Title: Hydroxyphenylacetic acid

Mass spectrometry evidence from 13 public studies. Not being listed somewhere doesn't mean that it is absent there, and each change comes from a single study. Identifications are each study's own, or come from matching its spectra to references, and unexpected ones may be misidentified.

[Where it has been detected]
- blood plasma (Homo sapiens) | 2 studies
- cecal contents (Mus musculus) | 2 studies
- urine (Homo sapiens) | 1 study
- MIA PaCa-2 cells (Homo sapiens) | 1 study
- A-498 cells (Homo sapiens) | 1 study
- UMRC-2 cells (Homo sapiens) | 1 study
- UMRC-6 cells (Homo sapiens) | 1 study
- stress erythroid progenitors (Mus musculus) | 1 study
- hematopoietic stem and progenitor cells (Mus musculus) | 1 study
- CD8+ T cells (Mus musculus) | 1 study
- cecal microbiota (microbial community) | 1 study
- feces (microbial community with Homo sapiens) | 1 study

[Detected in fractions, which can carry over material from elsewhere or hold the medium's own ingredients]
- cardiac fibroblasts, culture medium (Homo sapiens) | 1 study
- culture medium (Mus musculus) | 1 study

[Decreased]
- cecal contents of 129S1/SvImJ mice; vancomycin vs placebo, both on high-fat diet: 11-fold (n=4)
- cecal contents of 129S6/SvEvTac mice; vancomycin vs placebo, both on high-fat diet: 3.7-fold (n=4)
- cecal contents of C57BL/6J mice; vancomycin vs placebo, both on high-fat diet: 4.6-fold (n=4)